## Kdm5b knockout versus wild-type mouse IMG microglial cells exposed to ethanol

Adult-derived mouse microglial cells carrying a CRISPR disruption of Kdm5b, kept as a pooled population, were compared with parental cells after both were exposed to 50 mM ethanol for 24 hours. KDM5B demethylates histone H3 lysine 4 and so helps to set which genes are active. Ethanol was used as a model of alcohol exposure, which is known to affect microglial reactivity.

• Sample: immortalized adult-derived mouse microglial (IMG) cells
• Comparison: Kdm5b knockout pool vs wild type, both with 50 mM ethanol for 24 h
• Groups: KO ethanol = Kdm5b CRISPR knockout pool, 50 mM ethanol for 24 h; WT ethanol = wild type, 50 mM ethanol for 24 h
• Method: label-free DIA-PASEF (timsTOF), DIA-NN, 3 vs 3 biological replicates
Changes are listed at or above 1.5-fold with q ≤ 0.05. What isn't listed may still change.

Of 8117 proteins tested, 28 were higher and 87 lower in “KO ethanol” than in “WT ethanol”.

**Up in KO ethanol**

| gene name | protein id | fold | consistent replicates |
| --- | --- | --- | --- |
| Card11 | Q8CIS0 | 8.3× | 3/3 |
| Acss1 | Q99NB1 | 3.1× | 3/3 |
| Pir | Q9D711 | 3× | 3/3 |
| Fabp3 | P11404 | 2.8× | 3/3 |
| Galnt3 | P70419 | 2.6× | 3/3 |
| Fkbp9 | Q9Z247 | 2.4× | 3/3 |
| Dock9 | Q8BIK4 | 2.3× | 3/3 |
| Myo5b | P21271 | 2.2× | 2/2 |
| Slc44a1 | Q6X893 | 2.1× | 3/3 |
| Il16 | O54824 | 2× | 3/3 |
| Hvcn1 | Q3U2S8 | 2× | 3/3 |
| Clec10a | P49300 | 1.9× | 3/3 |
| Fam133b | Q9CVI2 | 1.8× | 3/3 |
| Naa38 | Q9D2U5 | 1.8× | 3/3 |
| Sorl1 | O88307 | 1.7× | 3/3 |
| Q91WD4 | Q91WD4 | 1.7× | 3/3 |
| Glcci1 | Q8K3I9 | 1.7× | 3/3 |
| Selenbp1 | P17563 | 1.6× | 3/3 |
| Dph7 | Q9CYU6 | 1.6× | 3/3 |
| Dph5 | Q9CWQ0 | 1.6× | 3/3 |
| Vkorc1l1 | Q6TEK5 | 1.6× | 3/3 |
| Chfr | Q810L3 | 1.6× | 3/3 |
| Asrgl1 | Q8C0M9 | 1.6× | 3/3 |
| Bcat1 | P24288 | 1.6× | 3/3 |
| Knl1 | Q66JQ7 | 1.5× | 3/3 |
| Atxn7l3b | Q3UD01 | 1.5× | 3/3 |
| Nedd4 | P46935 | 1.5× | 3/3 |
| Hpse | Q6YGZ1 | 1.5× | 3/3 |

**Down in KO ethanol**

| gene | accession | fold | consistent replicates |
| --- | --- | --- | --- |
| Lgals3bp | Q07797 | 5× | 3/3 |
| C1qc | Q02105 | 4.5× | 3/3 |
| S100a10 | P08207 | 4.1× | 3/3 |
| C1qb | P14106 | 3.6× | 3/3 |
| Cmpk2 | Q3U5Q7 | 3.4× | 3/3 |
| Ube2d1 | P61080 | 2.9× | 3/3 |
| Ifi205a | Q8CGE8 | 2.6× | 2/2 |
| Marcks | P26645 | 2.5× | 3/3 |
| Msr1 | P30204 | 2.4× | 3/3 |
| Hmga2 | P52927 | 2.4× | 3/3 |
| Oas3 | Q8VI93 | 2.4× | 3/3 |
| Isg15 | Q64339 | 2.4× | 3/3 |
| Mfge8 | P21956 | 2.4× | 3/3 |
| Capn2 | O08529 | 2.3× | 3/3 |
| Ctsk | P55097 | 2.3× | 3/3 |
| G6pc3 | Q6NSQ9 | 2.3× | 2/2 |
| Igf2bp2 | Q5SF07 | 2.2× | 3/3 |
| Oas1a | P11928 | 2.2× | 3/3 |
| Ripk3 | Q9QZL0 | 2.2× | 3/3 |
| Spp1 | P10923 | 2.2× | 3/3 |
| Ifitm3 | Q9CQW9 | 2.2× | 3/3 |
| Cbr1 | P48758 | 2.1× | 3/3 |
| Lrpap1 | P55302 | 2.1× | 3/3 |
| Itgb7 | P26011 | 2.1× | 2/2 |
| Plxdc1 | Q91ZV7 | 2.1× | 3/3 |
| Gbp3 | Q61107 | 2.1× | 3/3 |
| Cdkn1a | P39689 | 2× | 3/3 |
| Igf2r | Q07113 | 2× | 3/3 |
| Uchl1 | Q9R0P9 | 2× | 3/3 |
| C5ar1 | P30993 | 2× | 3/3 |
| Tor4a | Q8BH02 | 1.9× | 3/3 |
| Ifi204 | P0DOV2 | 1.9× | 3/3 |
| Gdf3 | Q07104 | 1.9× | 3/3 |
| Rhoc | Q62159 | 1.9× | 3/3 |
| Anxa1 | P10107 | 1.9× | 3/3 |
| Plscr3 | Q9JIZ9 | 1.9× | 3/3 |
| Hmox1 | P14901 | 1.9× | 3/3 |
| Igf2bp3 | Q9CPN8 | 1.8× | 3/3 |
| Itm2b | O89051 | 1.8× | 3/3 |
| Sp100 | O35892 | 1.8× | 3/3 |
| Lrp1 | Q91ZX7 | 1.8× | 3/3 |
| Anxa2 | P07356 | 1.8× | 3/3 |
| Vti1b | O88384 | 1.8× | 3/3 |
| Akr1b8 | P45377 | 1.8× | 3/3 |
| Cd300ld3 | Q6SJQ5 | 1.7× | 2/2 |
| Mgst3 | Q9CPU4 | 1.7× | 3/3 |
| Atp5mg | Q9CPQ8 | 1.7× | 3/3 |
| Rnf13 | O54965 | 1.7× | 3/3 |
| Hgsnat | Q3UDW8 | 1.7× | 3/3 |
| Ppic | P30412 | 1.7× | 3/3 |
| Tubb2a | Q7TMM9 | 1.7× | 3/3 |
| Fcgr4 | A0A0B4J1G0 | 1.7× | 3/3 |
| Igf1 | P05017 | 1.7× | 3/3 |
| Cd81 | P35762 | 1.7× | 3/3 |
| Ifi30 | Q9ESY9 | 1.7× | 3/3 |
| Actn1 | Q7TPR4 | 1.7× | 3/3 |
| Bdh1 | Q80XN0 | 1.7× | 3/3 |
| Napsa | O09043 | 1.7× | 3/3 |
| Ahnak | E9Q616 | 1.6× | 3/3 |
| Adam8 | Q05910 | 1.6× | 3/3 |
| Trex1 | Q91XB0 | 1.6× | 3/3 |
| Cyria | Q8BHZ0 | 1.6× | 3/3 |
| Anxa4 | P97429 | 1.6× | 3/3 |
| Fdft1 | P53798 | 1.6× | 3/3 |
| Irgm1 | Q60766 | 1.6× | 3/3 |
| Bnip3l | Q9Z2F7 | 1.6× | 3/3 |
| Nceh1 | Q8BLF1 | 1.6× | 3/3 |
| Mpeg1 | A1L314 | 1.6× | 3/3 |
| Grn | P28798 | 1.6× | 3/3 |
| Lrrc25 | Q8K1T1 | 1.6× | 3/3 |
| Man2b2 | O54782 | 1.6× | 3/3 |
| Gsn | P13020 | 1.6× | 3/3 |
| Calu | O35887 | 1.6× | 3/3 |
| Clec7a | Q6QLQ4 | 1.6× | 3/3 |
| Siglec1 | Q62230 | 1.6× | 3/3 |
| Cd47 | Q61735 | 1.6× | 3/3 |
| Capns1 | O88456 | 1.5× | 3/3 |
| Clec12a | Q504P2 | 1.5× | 3/3 |
| Gm49368 | A0A0R4J1B4 | 1.5× | 3/3 |
| Niban2 | Q8R1F1 | 1.5× | 3/3 |
| Pygm | Q9WUB3 | 1.5× | 3/3 |
| Rab32 | Q9CZE3 | 1.5× | 3/3 |
| Cdk14 | O35495 | 1.5× | 3/3 |
| Plec | Q9QXS1 | 1.5× | 3/3 |
| Lgals3 | P16110 | 1.5× | 3/3 |
| Tmem43 | Q9DBS1 | 1.5× | 3/3 |
| Atp6v0d2 | Q80SY3 | 1.5× | 3/3 |

Many of the proteins that are lower in the knockout are interferon-induced (Isg15, Oas1a, Oas3, Cmpk2, Ifi205a, Gbp3) or complement C1q subunits, and Lgals3bp drops the most. Card11 and Acss1 are among the largest increases. Because the cells form an edited pool, the extent of Kdm5b loss may vary from cell to cell.